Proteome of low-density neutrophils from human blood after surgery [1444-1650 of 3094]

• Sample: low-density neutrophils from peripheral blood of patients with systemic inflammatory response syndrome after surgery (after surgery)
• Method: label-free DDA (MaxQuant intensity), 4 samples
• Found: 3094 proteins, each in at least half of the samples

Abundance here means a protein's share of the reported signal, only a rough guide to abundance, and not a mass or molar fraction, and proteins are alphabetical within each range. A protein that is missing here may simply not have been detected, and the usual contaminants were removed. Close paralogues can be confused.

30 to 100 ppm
• ABI1 (Abl interactor 1) [Q8IZP0]
• ACAD9 (Complex I assembly factor ACAD9, mitochondrial) [Q9H845]
• ACTR1B (Beta-centractin) [P42025]
• ADA (Adenosine deaminase) [P00813]
• AGTRAP (Type-1 angiotensin II receptor-associated protein) [Q6RW13]
• AIMP1 (Aminoacyl tRNA synthase complex-interacting multifunctional protein 1) [Q12904]
• AIP (AH receptor-interacting protein) [O00170]
• ALAD (Delta-aminolevulinic acid dehydratase) [P13716]
• AMPD2 (AMP deaminase 2) [Q01433]
• ANKFY1 (Rabankyrin-5) [Q9P2R3]
• AP1G2 (AP-1 complex subunit gamma-like 2) [O75843]
• AP2M1 (AP-2 complex subunit mu) [Q96CW1]
• ARAF (Serine/threonine-protein kinase A-Raf) [P10398]
• ARF5 (ADP-ribosylation factor 5) [P84085]
• ARHGAP15 (Rho GTPase-activating protein 15) [Q53QZ3]
• ARPC5L (Actin-related protein 2/3 complex subunit 5-like protein) [Q9BPX5]
• ATAD3A/ATAD3B (ATPase family AAA domain-containing protein 3A) [Q9NVI7]
• ATP5MG (ATP synthase F(0) complex subunit g, mitochondrial) [O75964]
• ATP6AP1 (V-type proton ATPase subunit S1) [Q15904]
• BCAS2 (Pre-mRNA-splicing factor SPF27) [O75934]
• BRCC3 (Lys-63-specific deubiquitinase BRCC36) [P46736]
• BROX (BRO1 domain-containing protein BROX) [Q5VW32]
• BUD31 (Protein BUD31 homolog) [P41223]
• CAMK2G (Calcium/calmodulin-dependent protein kinase type II subunit gamma) [Q13555]
• CAPRIN1 (Caprin-1) [Q14444]
• CARHSP1 (Calcium-regulated heat-stable protein 1) [Q9Y2V2]
• CARS1 (Cysteine--tRNA ligase, cytoplasmic) [P49589]
• CAST (Calpastatin) [P20810]
• CD82 (CD82 antigen) [P27701]
• CDK5RAP3 (CDK5 regulatory subunit-associated protein 3) [Q96JB5]
• CHCHD2/CHCHD2P9 (Coiled-coil-helix-coiled-coil-helix domain-containing protein 2) [Q9Y6H1]
• CHCHD3 (MICOS complex subunit MIC19) [Q9NX63]
• CHID1 (Chitinase domain-containing protein 1) [Q9BWS9]
• CHORDC1 (Cysteine and histidine-rich domain-containing protein 1) [Q9UHD1]
• CHP1 (Calcineurin B homologous protein 1) [Q99653]
• CLEC3B (Tetranectin) [P05452]
• CNOT1 (CCR4-NOT transcription complex subunit 1) [A5YKK6]
• CNPY3 (Protein canopy homolog 3) [Q9BT09]
• COASY (Bifunctional coenzyme A synthase) [Q13057]
• COMMD4 (COMM domain-containing protein 4) [Q9H0A8]
• COPS2 (COP9 signalosome complex subunit 2) [P61201]
• COPS6 (COP9 signalosome complex subunit 6) [Q7L5N1]
• COX5A (Cytochrome c oxidase subunit 5A, mitochondrial) [P20674]
• COX6C (Cytochrome c oxidase subunit 6C) [P09669]
• CRELD2 (Protein disulfide isomerase CRELD2) [Q6UXH1]
• CSTF2/CSTF2T (Cleavage stimulation factor subunit 2) [P33240]
• CUL2 (Cullin-2) [Q13617]
• CUL4B (Cullin-4B) [Q13620]
• CUTA (Protein CutA) [O60888]
• CYTH1 (Cytohesin-1) [Q15438]
• DCUN1D1 (DCN1-like protein 1) [Q96GG9]
• DCXR (L-xylulose reductase) [Q7Z4W1]
• DENR (Density-regulated protein) [O43583]
• DGKZ (Diacylglycerol kinase zeta) [Q13574]
• DHCR7 (7-dehydrocholesterol reductase) [Q9UBM7]
• DNAJA1 (DnaJ homolog subfamily A member 1) [P31689]
• DPP7 (Dipeptidyl peptidase 2) [Q9UHL4]
• DPYD (Dihydropyrimidine dehydrogenase [NADP(+)]) [Q12882]
• DRG1 (Developmentally-regulated GTP-binding protein 1) [Q9Y295]
• DSP (Desmoplakin) [P15924]
• EBP (3-beta-hydroxysteroid-Delta(8),Delta(7)-isomerase) [Q15125]
• ECPAS (Proteasome adapter and scaffold protein ECM29) [Q5VYK3]
• EDF1 (Endothelial differentiation-related factor 1) [O60869]
• EEA1 (Early endosome antigen 1) [Q15075]
• EIF3J (Eukaryotic translation initiation factor 3 subunit J) [O75822]
• ESYT2 (Extended synaptotagmin-2) [A0FGR8]
• EVL (Ena/VASP-like protein) [Q9UI08]
• FARSA (Phenylalanine--tRNA ligase alpha subunit) [Q9Y285]
• FGA (Fibrinogen alpha chain) [P02671]
• FXR1 (RNA-binding protein FXR1) [P51114]
• GAA (Lysosomal alpha-glucosidase) [P10253]
• GABARAPL2 (Gamma-aminobutyric acid receptor-associated protein-like 2) [P60520]
• GATD3 (Glutamine amidotransferase-like class 1 domain-containing protein 3, mitochondrial) [P0DPI2]
• GBF1 (Golgi-specific brefeldin A-resistance guanine nucleotide exchange factor 1) [Q92538]
• GCN1 (Stalled ribosome sensor GCN1) [Q92616]
• GLRX3 (Glutaredoxin-3) [O76003]
• GM2A (Ganglioside GM2 activator) [P17900]
• GMPPA (Mannose-1-phosphate guanylyltransferase regulatory subunit alpha) [Q96IJ6]
• GNAS (Guanine nucleotide-binding protein G(s) subunit alpha isoforms short) [P63092]
• GOLGA3 (Golgin subfamily A member 3) [Q08378]
• GPS1 (COP9 signalosome complex subunit 1) [Q13098]
• HDAC2 (Histone deacetylase 2) [Q92769]
• HDDC2 (5'-deoxynucleotidase HDDC2) [Q7Z4H3]
• HDHD2 (Haloacid dehalogenase-like hydrolase domain-containing protein 2) [Q9H0R4]
• HNRNPLL (Heterogeneous nuclear ribonucleoprotein L-like) [Q8WVV9]
• HSPA4L (Heat shock 70 kDa protein 4L) [O95757]
• HVCN1 (Voltage-gated hydrogen channel 1) [Q96D96]
• IDH3A (Isocitrate dehydrogenase [NAD] subunit alpha, mitochondrial) [P50213]
• IFI35 (Interferon-induced 35 kDa protein) [P80217]
• IL18 (Interleukin-18) [Q14116]
• IRAK3 (Interleukin-1 receptor-associated kinase 3) [Q9Y616]
• IRF2BP2 (Interferon regulatory factor 2-binding protein 2) [Q7Z5L9]
• KIAA0513 (Uncharacterized protein KIAA0513) [O60268]
• KRAS (GTPase KRas) [P01116]
• LACTB (Serine beta-lactamase-like protein LACTB, mitochondrial) [P83111]
• LAMTOR1 (Ragulator complex protein LAMTOR1) [Q6IAA8]
• LAMTOR3 (Ragulator complex protein LAMTOR3) [Q9UHA4]
• LIMD2 (LIM domain-containing protein 2) [Q9BT23]
• LRRC47 (Leucine-rich repeat-containing protein 47) [Q8N1G4]
• LSM4 (U6 snRNA-associated Sm-like protein LSm4) [Q9Y4Z0]
• LTB4R (Leukotriene B4 receptor 1) [Q15722]
• MANBA (Beta-mannosidase) [O00462]
• MANF (Mesencephalic astrocyte-derived neurotrophic factor) [P55145]
• MAP1S (Microtubule-associated protein 1S) [Q66K74]
• MAPK3 (Mitogen-activated protein kinase 3) [P27361]
• MAPKAPK3 (MAP kinase-activated protein kinase 3) [Q16644]
• MBOAT7 (Membrane-bound acylglycerophosphatidylinositol O-acyltransferase MBOAT7) [Q96N66]
• MKI67 (Proliferation marker protein Ki-67) [P46013]
• MPST (3-mercaptopyruvate sulfurtransferase) [P25325]
• MSH2 (DNA mismatch repair protein Msh2) [P43246]
• MSH6 (DNA mismatch repair protein Msh6) [P52701]
• NAA10 (N-alpha-acetyltransferase 10) [P41227]
• NADSYN1 (Glutamine-dependent NAD(+) synthetase) [Q6IA69]
• NDUFA10 (NADH dehydrogenase [ubiquinone] 1 alpha subcomplex subunit 10, mitochondrial) [O95299]
• NDUFB10 (NADH dehydrogenase [ubiquinone] 1 beta subcomplex subunit 10) [O96000]
• NDUFS2 (NADH dehydrogenase [ubiquinone] iron-sulfur protein 2, mitochondrial) [O75306]
• NDUFS5 (NADH dehydrogenase [ubiquinone] iron-sulfur protein 5) [O43920]
• NDUFS8 (NADH dehydrogenase [ubiquinone] iron-sulfur protein 8, mitochondrial) [O00217]
• NQO2 (Ribosyldihydronicotinamide dehydrogenase [quinone]) [P16083]
• NSUN2 (RNA cytosine C(5)-methyltransferase NSUN2) [Q08J23]
• NUDT3 (Diphosphoinositol polyphosphate phosphohydrolase 1) [O95989]
• NUP50 (Nuclear pore complex protein Nup50) [Q9UKX7]
• NUP93 (Nuclear pore complex protein Nup93) [Q8N1F7]
• OGFR (Opioid growth factor receptor) [Q9NZT2]
• OPA1 (Dynamin-like GTPase OPA1, mitochondrial) [O60313]
• OTULINL (Inactive ubiquitin thioesterase OTULINL) [Q9NUU6]
• PBRM1 (Protein polybromo-1) [Q86U86]
• PDHA1 (Pyruvate dehydrogenase E1 component subunit alpha, somatic form, mitochondrial) [P08559]
• PEF1 (Peflin) [Q9UBV8]
• PHKA2 (Phosphorylase b kinase regulatory subunit alpha, liver isoform) [P46019]
• PIN4 (Peptidyl-prolyl cis-trans isomerase NIMA-interacting 4) [Q9Y237]
• PITPNA (Phosphatidylinositol transfer protein alpha isoform) [Q00169]
• PLAA (Phospholipase A-2-activating protein) [Q9Y263]
• PLAUR (Urokinase plasminogen activator surface receptor) [Q03405]
• PLD1 (Phospholipase D1) [Q13393]
• PLPBP (Pyridoxal phosphate homeostasis protein) [O94903]
• PLXNC1 (Plexin-C1) [O60486]
• PNKP (Bifunctional polynucleotide phosphatase/kinase) [Q96T60]
• PNPO (Pyridoxine-5'-phosphate oxidase) [Q9NVS9]
• POLR2B (DNA-directed RNA polymerase II subunit RPB2) [P30876]
• PPIP5K2 (Inositol hexakisphosphate and diphosphoinositol-pentakisphosphate kinase 2) [O43314]
• PPM1G (Protein phosphatase 1G) [O15355]
• PPP2R5C (Serine/threonine-protein phosphatase 2A 56 kDa regulatory subunit gamma isoform) [Q13362]
• PPP3R1 (Calcineurin subunit B type 1) [P63098]
• PPP6C (Serine/threonine-protein phosphatase 6 catalytic subunit) [O00743]
• PRKAA1 (5'-AMP-activated protein kinase catalytic subunit alpha-1) [Q13131]
• PSMB6 (Proteasome subunit beta type-6) [P28072]
• PSMD10 (26S proteasome non-ATPase regulatory subunit 10) [O75832]
• PSMD14 (26S proteasome non-ATPase regulatory subunit 14) [O00487]
• PSMD7 (26S proteasome non-ATPase regulatory subunit 7) [P51665]
• RAB11FIP1 (Rab11 family-interacting protein 1) [Q6WKZ4]
• RAB35 (Ras-related protein Rab-35) [Q15286]
• RALGAPA2 (Ral GTPase-activating protein subunit alpha-2) [Q2PPJ7]
• RAP1GDS1 (Rap1 GTPase-GDP dissociation stimulator 1) [P52306]
• RGS14 (Regulator of G-protein signaling 14) [O43566]
• RGS19 (Regulator of G-protein signaling 19) [P49795]
• RIPOR2 (Rho family-interacting cell polarization regulator 2) [Q9Y4F9]
• RNASEH2C (Ribonuclease H2 subunit C) [Q8TDP1]
• RPA2 (Replication protein A 32 kDa subunit) [P15927]
• RPS15 (Small ribosomal subunit protein uS19) [P62841]
• SDCBP (Syntenin-1) [O00560]
• SH3GL1 (Endophilin-A2) [Q99961]
• SH3GLB1 (Endophilin-B1) [Q9Y371]
• SHMT1 (Serine hydroxymethyltransferase, cytosolic) [P34896]
• SIPA1 (Signal-induced proliferation-associated protein 1) [Q96FS4]
• SKIC8 (Superkiller complex protein 8) [Q9GZS3]
• SLC44A2 (Choline transporter-like protein 2) [Q8IWA5]
• SMAP2 (Stromal membrane-associated protein 2) [Q8WU79]
• SMC2 (Structural maintenance of chromosomes protein 2) [O95347]
• SMC4 (Structural maintenance of chromosomes protein 4) [Q9NTJ3]
• SNAP23 (Synaptosomal-associated protein 23) [O00161]
• SNRPB2 (U2 small nuclear ribonucleoprotein B'') [P08579]
• SPG21 (Maspardin) [Q9NZD8]
• SRP72 (Signal recognition particle subunit SRP72) [O76094]
• STAT2 (Signal transducer and activator of transcription 2) [P52630]
• STXBP3 (Syntaxin-binding protein 3) [O00186]
• SUCLA2 (Succinate--CoA ligase [ADP-forming] subunit beta, mitochondrial) [Q9P2R7]
• SYNGR2 (Synaptogyrin-2) [O43760]
• TAF15 (TATA-binding protein-associated factor 2N) [Q92804]
• TCERG1 (Transcription elongation regulator 1) [O14776]
• TECR (Very-long-chain enoyl-CoA reductase) [Q9NZ01]
• TIAL1 (Nucleolysin TIAR) [Q01085]
• TIMM13 (Mitochondrial import inner membrane translocase subunit Tim13) [Q9Y5L4]
• TIPRL (TIP41-like protein) [O75663]
• TM9SF3 (Transmembrane 9 superfamily member 3) [Q9HD45]
• TMA7 (Translation machinery-associated protein 7) [Q9Y2S6]
• TMEM43 (Transmembrane protein 43) [Q9BTV4]
• TNFAIP8L2 (Tumor necrosis factor alpha-induced protein 8-like protein 2) [Q6P589]
• TRIM21 (E3 ubiquitin-protein ligase TRIM21) [P19474]
• TST (Thiosulfate sulfurtransferase) [Q16762]
• TXNDC12 (Thioredoxin domain-containing protein 12) [O95881]
• TYMS (Thymidylate synthase) [P04818]
• UBTF (Nucleolar transcription factor 1) [P17480]
• UCHL5 (Ubiquitin carboxyl-terminal hydrolase isozyme L5) [Q9Y5K5]
• UQCRFS1 (Cytochrome b-c1 complex subunit Rieske, mitochondrial) [P47985]
• UQCRH (Cytochrome b-c1 complex subunit 6, mitochondrial) [P07919]
• USP14 (Ubiquitin carboxyl-terminal hydrolase 14) [P54578]
• VAMP3/VAMP2 (Vesicle-associated membrane protein 3) [Q15836]
• VNN2 (Pantetheine hydrolase VNN2) [O95498]
• VPS25 (Vacuolar protein-sorting-associated protein 25) [Q9BRG1]
• VPS28 (Vacuolar protein sorting-associated protein 28 homolog) [Q9UK41]
• VPS35L (VPS35 endosomal protein-sorting factor-like) [Q7Z3J2]
• WASHC4 (WASH complex subunit 4) [Q2M389]
• WDR82 (WD repeat-containing protein 82) [Q6UXN9]
• XPO7 (Exportin-7) [Q9UIA9]
• XRN2 (5'-3' exoribonuclease 2) [Q9H0D6]
• ZNF207 (BUB3-interacting and GLEBS motif-containing protein ZNF207) [O43670]